# Rattus norvegicus ATP-binding cassette, subfamily G (WHITE), member 3-like 4 (Abcg3l4) [Q498U1]

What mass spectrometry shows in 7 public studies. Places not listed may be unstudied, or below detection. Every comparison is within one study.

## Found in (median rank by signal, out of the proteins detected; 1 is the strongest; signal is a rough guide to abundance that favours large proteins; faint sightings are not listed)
lung | #2200 of 7600 (2 studies, 1900 to 2500)
cultured neuronal cells | #3400 of 6300 (1 study)
kidney | #3400 of 5100 (1 study)
bone marrow mesenchymal stromal cells | #4600 of 7300 (1 study)
neurointermediate lobe of pituitary | #4800 of 7400 (2 studies, 4600 to 5000)

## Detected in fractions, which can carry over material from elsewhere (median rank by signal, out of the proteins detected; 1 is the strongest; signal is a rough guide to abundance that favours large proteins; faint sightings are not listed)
liver, microsomes | #890 of 5400 (1 study)

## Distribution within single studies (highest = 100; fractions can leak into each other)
lung 100, kidney 40, skeletal muscle 26, testis 16

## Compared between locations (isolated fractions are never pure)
lung vs kidney, in Rattus norvegicus: 2.4× higher (n=4)